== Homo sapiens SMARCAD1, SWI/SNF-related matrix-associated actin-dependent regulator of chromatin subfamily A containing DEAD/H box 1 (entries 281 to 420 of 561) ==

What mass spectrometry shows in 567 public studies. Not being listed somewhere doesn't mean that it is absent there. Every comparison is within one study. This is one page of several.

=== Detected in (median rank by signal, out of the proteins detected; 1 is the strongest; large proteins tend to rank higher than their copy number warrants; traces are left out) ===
  DU145 cells: rank 3700 of 6200 (2 studies)
  T2 cells: rank 3200 of 4700 (1 study)
  bone marrow plasma cells: rank 3600 of 5900 (1 study)
  HUVEC: rank 4100 of 7500 (4 studies, 2600 to 5300)
  HPAF-II cells: rank 3300 of 4900 (1 study)
  NCI-H2030 cells: rank 3600 of 5600 (2 studies, 3200 to 4000)
  MDA-MB-468 cells: rank 3900 of 6700 (3 studies, 1600 to 4200)
  Panc-1 cells: rank 3900 of 6600 (5 studies, 3200 to 5300)
  IMR-90 cells: rank 4200 of 7500 (1 study)
  luminal progenitor cells: rank 3700 of 5800 (1 study)
  SUM159PT cells: rank 3600 of 5600 (5 studies, 1600 to 3700)
  Mono-Mac-6 cells: rank 3800 of 6000 (1 study)
  Panc 10.05 cells: rank 3600 of 5500 (1 study)
  MCF10A cells: rank 4200 of 7300 (4 studies, 1400 to 4700)
  K029A cells: rank 4000 of 6600 (1 study)
  MV4-11 cells: rank 4000 of 6700 (5 studies, 2800 to 5000)
  HFFF2 cells: rank 4000 of 6700 (1 study)
  brain organoids (Homo sapiens with Oropouche virus): rank 3500 of 5200 (1 study)
  KM12L4a cells: rank 3700 of 5600 (1 study)
  peripheral blood AML blasts: rank 3600 of 5500 (1 study)
  OCI-AML5 cells: rank 3800 of 5900 (1 study)
  HFFF-TERT fibroblasts (Homo sapiens with human cytomegalovirus): rank 3700 of 5800 (1 study)
  cancer-associated fibroblasts: rank 4000 of 6700 (2 studies, 3800 to 4300)
  SIG-M5 cells: rank 3800 of 5800 (1 study)
  SD-1 cells: rank 3700 of 5700 (1 study)
  OCI-AML2 cells: rank 3900 of 6100 (1 study)
  articular chondrocytes: rank 4200 of 7200 (1 study)
  brain endothelial cells: rank 4600 of 8500 (1 study)
  pericytes: rank 4000 of 6500 (1 study)
  LNCaP cells: rank 4400 of 7800 (2 studies, 3300 to 5500)
  SW1990 cells: rank 4200 of 7000 (1 study)
  OECM-1 cells: rank 4100 of 6700 (1 study)
  HaCaT cells (Homo sapiens with Human alphaherpesvirus 1): rank 3900 of 5800 (1 study)
  dermal microvascular endothelial cells: rank 4100 of 6500 (1 study)
  NCI-H1975 cells: rank 4600 of 7900 (1 study)
  CD4+ T cells: rank 4500 of 7700 (2 studies, 3900 to 5200)
  BJ-5ta cells: rank 4100 of 6400 (1 study)
  aortic endothelial cells: rank 4800 of 8600 (1 study)
  SK-MEL-28 cells: rank 5300 of 11000 (1 study)
  HUVEC-CS cells: rank 4000 of 5900 (1 study)
  KM12C cells: rank 4200 of 6800 (1 study)
  N/TERT-1 keratinocytes: rank 4300 of 6900 (1 study)
  pericytes (Homo sapiens with Human immunodeficiency virus 1 with Severe acute respiratory syndrome coronavirus 2): rank 4200 of 6500 (1 study)
  GP2d cells: rank 4300 of 6700 (1 study)
  mobilized peripheral blood CD34+ cells: rank 4800 of 8300 (1 study)
  pericytes (Homo sapiens with Severe acute respiratory syndrome coronavirus 2): rank 4200 of 6500 (1 study)
  differentiated neural progenitor cells: rank 4100 of 5900 (1 study)
  colon cancer cells: rank 4200 of 6100 (1 study)
  iPSC-derived midbrain progenitor cells: rank 4300 of 6700 (1 study)
  U-87 MG cells: rank 4700 of 7900 (2 studies, 4300 to 5100)
  medulloblastoma tumor: rank 4900 of 8300 (1 study)
  PEO1 cells: rank 4300 of 6300 (1 study)
  lung endothelial cells: rank 5000 of 8500 (1 study)
  retinal pigment epithelium: rank 4600 of 7100 (1 study)
  kidney endothelial cells: rank 5100 of 8500 (1 study)
  iPSC-derived astrocytes (Homo sapiens with JC polyomavirus): rank 4800 of 7600 (1 study)
  prostate cancer organoids: rank 4700 of 7100 (1 study)
  endothelial colony forming cells: rank 5100 of 8300 (1 study)
  gastric cancer cell lines: rank 4800 of 7500 (1 study)
  leukemic stem/progenitor cells: rank 5000 of 7800 (1 study)
  liver endothelial cells: rank 5300 of 8400 (1 study)
  liver sinusoidal endothelial cells: rank 4800 of 6800 (1 study)
  cardiac endothelial cells: rank 5300 of 8400 (1 study)
  colorectal tumor: rank 5900 of 10000 (1 study)
  iPSC-derived retinal pigment epithelium: rank 5100 of 7600 (1 study)
  blood outgrowth endothelial cells: rank 5400 of 8300 (1 study)
  HaCaT cells: rank 5400 of 8400 (3 studies, 3900 to 5600)

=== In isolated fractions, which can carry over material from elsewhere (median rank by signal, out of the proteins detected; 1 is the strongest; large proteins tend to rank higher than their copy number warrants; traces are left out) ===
  HEK293T cells, gel filtration complex fractions: rank 360 of 1500 (1 study)
  Huh7 cells, cytoplasm: rank 840 of 5700 (1 study)
  naive pluripotent stem cells, chromatin: rank 970 of 5600 (1 study)
  K562 cells, NP-40-soluble fraction: rank 1200 of 5400 (1 study)
  HEK293T cells, microsomes: rank 1200 of 5600 (1 study)
  fibroblasts, nucleus (Homo sapiens with Murine respirovirus): rank 1400 of 6600 (1 study)
  fibroblasts, nucleus: rank 1400 of 6600 (1 study)

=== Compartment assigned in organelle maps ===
  nucleosol: HCC827 cells, MCF7 cells, NCI-H322 cells
  cytosol (UniProt gives nucleus and chromosome): U2OS cells, HEK293 cells
  nucleus: NCI-H1975 cells, NCI-H2009 cells

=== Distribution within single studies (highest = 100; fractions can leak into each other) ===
  CAL-51 cells 100, HCC38 cells 65, SUM149PT cells 58, BT-20 cells 53, down to HCC1419 cells 41
  induced pluripotent stem cells 100, embryoid bodies 93, foreskin fibroblasts 36
  induced pluripotent stem cells 100, HT-29 cells 53, RKO cells 31
  embryonic stem cells 100, embryoid bodies 83, foreskin fibroblasts 53
  embryonic stem cells 100, embryoid bodies 70, foreskin fibroblasts 50
  THP-1 cells 100, RS4;11 cells 96, HL-60 cells 95, EOL-1 cells 91, down to KG-1 cells 35
  Jurkat cells 100, HEK293T cells 70, SK-N-AS cells 56, CAL-33 cells 32
  HEK293T cells 100, HCT116 cells 91, U2OS cells 76, RPE1 cells 57
  Jurkat cells 100, BLM cells 92, LPS141 cells 87, SK-MEL-147 cells 71, down to A431 cells 23
  HPAC cells 100, Panc 10.05 cells 65, PANC-1 cells 54, SW1990 cells 52, down to AsPC-1 cells 38
  K562 cells 100, U2OS cells 90, HEK293 cells 71, Jurkat cells 65, down to LNCaP cells 12
  fractions of HEK293T cells: whole 100, REEP5-positive ER membrane vesicles 67, microsomes 57
  fractions of HEK293T cells: whole 100, microsomes 62, SEC61b-positive ER membrane vesicles 33

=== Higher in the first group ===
  CR-1-31-B (10 nM, 36 h) vs DMSO — human A375 melanoma cells — 1.5× (n=4)
  EBV infection (2 days) vs uninfected — primary B cells isolated from human peripheral blood and cultured — 2.5× (n=3)
  EBV infection (4 days) vs uninfected — primary B cells isolated from human peripheral blood and cultured — 2.1× (n=3)
  EBV infection (7 days) vs uninfected — primary B cells isolated from human peripheral blood and cultured — 1.8× (n=3)
  EBV infection (14 days) vs uninfected — primary B cells isolated from human peripheral blood and cultured — 1.5× (n=3)
  EBV infection (28 days) vs uninfected — primary B cells isolated from human peripheral blood and cultured — 1.4× (n=3)
  heat shock vs control — crude chromatin fraction of human HEK293 cells — 4.8× (n=3)
  heat shock followed by recovery vs control — crude chromatin fraction of human HEK293 cells — 3.6× (n=3)
  iPSC 201B7 vs parental dermal fibroblasts — human induced pluripotent stem cells 201B7 vs human dermal fibroblasts HDF1388 in culture — 6.7× (n=3)
  HSV-1 (MOI 1, 5 days) vs mock infection — human iPSC-derived (KOLF2.1J) neurons differentiated for 21 days — 1.6× (n=3)
  chronic BRAF-inhibitor resistant vs parental, both DMSO-treated — human K029A melanoma cells — 2× (n=3)
  MALAT1 knockdown vs negative control — human LM3 hepatocellular carcinoma cells — 2.2× (n=3)
  large cell neuroendocrine carcinoma vs adenocarcinoma — early-stage non-small cell lung cancer tumours — 1.4× (n=10)
  48 h after enzymatic dissociation vs undissociated monolayer — human induced pluripotent stem cell-derived retinal pigment epithelium monolayers — 1.4× (n=3)
  Semliki Forest virus infection vs mock — human THP-1 cells — 3.1× (n=4)

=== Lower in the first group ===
  6 Gy irradiation (48 h) vs untreated, in PBRM1 knockout cells — human 1BR3-hTERT immortalized fibroblasts — 1.6× (n=2)
  bleomycin (60 ug/mL, 72 h) vs DMSO control — human A549 lung adenocarcinoma cells — 1.6× (n=5)
  cisplatin vs dimethylformamide vehicle — human A549 lung carcinoma cells — 1.6× (n=5)
  day 25 vs day 0 of differentiation — human cerebral organoids derived from stem cells — 1.6× (n=4)
  day 43 vs day 0 of differentiation — human cerebral organoids derived from stem cells — 1.5× (n=4)
  day 70 vs day 0 of differentiation — human cerebral organoids derived from stem cells — 1.8× (n=4)
  day 120 vs day 0 of differentiation — human cerebral organoids derived from stem cells — 1.9× (n=4)
  cortical organoids (IDMA medium) vs undifferentiated iPSCs — 10-week cortical organoids differentiated from human induced pluripotent stem cells vs human induced pluripotent stem cells (UCLiOO017-A-1 line) — 3.7× (n=3)
  cortical organoids (BrainPhys medium) vs undifferentiated iPSCs — 10-week cortical organoids differentiated from human induced pluripotent stem cells vs human induced pluripotent stem cells (UCLiOO017-A-1 line) — 2.5× (n=3)
  rosiglitazone vs solvent control — adipocytes differentiated in culture from stromal vascular fraction cells of human subcutaneous adipose tissue — 3.8× (n=7)
  embryoid body differentiation vs undifferentiated stem cells — embryoid bodies differentiated from human HS980 embryonic stem cells vs human HS980 embryonic stem cells — 1.4× (n=3)
  5 µM FRB56 vs untreated — patient-derived GNS166 glioma stem cells cultured as adherent neural stem cell cultures — 1.6× (n=4)
  MRPS27 knockout vs wild type — human HEK293 cells — 2.4× (n=4)
  MRPS31 knockout vs wild type — human HEK293 cells — 2× (n=4)
  AIFM1 knockout vs wild type — AIFM1 complex size-exclusion fractions (100-200 kDa) of lysates from human HEK293T cells — 4.7× (n=4)
  cysteine-free medium vs complete medium (24 h) — human HEK293T cells — 1.5× (n=4)
  narciclasine (24 h) vs DMSO — human HMC3 microglial cells — 2.2× (n=3)
  Torin2 (24 h) vs DMSO — human HMC3 microglial cells — 2.2× (n=3)
  miR-940 overexpression vs control pre-miR transfection — human HT-1080 fibrosarcoma cells — 1.7× (n=4)
  PSTK knockout vs wild type, both treated with BSO — human HT-1080 cells — 1.8× (n=5)
  PHD2 and GSTP1 double knockout vs control — human HT29 colorectal cancer cells — 1.7× (n=3)
  50 µM mitragynine (24 h) vs DMSO vehicle — human HT-29 colorectal adenocarcinoma cells — 2.1× (n=5)
  replicative senescent vs proliferative — NP-40-insoluble fraction of human IMR90 lung fibroblasts — 1.6× (n=4)
  replicative senescent vs proliferative, both ATP-supplemented — NP-40-soluble fraction of human IMR90 lung fibroblasts — 2× (n=4)
  Inflachromene (5 days) vs untreated — proliferative early-passage human IMR90 lung fibroblasts — 2.2× (n=3)
  serum starvation (0.01% FBS, 1 day) vs complete medium — proliferative early-passage human IMR90 lung fibroblasts — 1.6× (n=3)
  Ngn2-induced neurons (18 days) vs hiPSCs — human hiPSC-derived Ngn2-induced neurons vs human hiPSCs — 1.5× (n=2)
  9 days of differentiation vs undifferentiated iPSCs — human iPSC-derived NGN2-induced glial-free excitatory neurons (igNeurons) differentiated from iPSCs — 2.3× (n=3)
  day 40 neurons vs undifferentiated iPSCs — human iPSC-derived NGN2-induced glial-free excitatory neurons (igNeurons) differentiated from iPSCs — 18× (n=3)
  day 14 of neuronal induction vs undifferentiated iPSCs — human iPSC-derived cells carrying doxycycline-inducible NGN2, cultured feeder-free — 1.6× (n=3)
  day 60 vs day 5 of maturation, wild type — human iPSC-derived cardiomyocytes — 38× (n=3)
  day 60 vs day 5 of maturation, cTnC D65A mutant — human iPSC-derived cardiomyocytes — 3.6× (n=3)
  iPSC-derived endothelial cells (day 21) vs undifferentiated iPSCs — human iPSC-derived endothelial cells vs human induced pluripotent stem cells — 2.3× (n=3)
  day 17 of differentiation vs day 0 — human induced pluripotent stem cells differentiated into keratinocytes in culture — 2.7× (n=5)
  day 14 of neuronal differentiation vs undifferentiated iPSCs — human KOLF2.1J iPSCs differentiated into neurons in culture — 1.6× (n=5)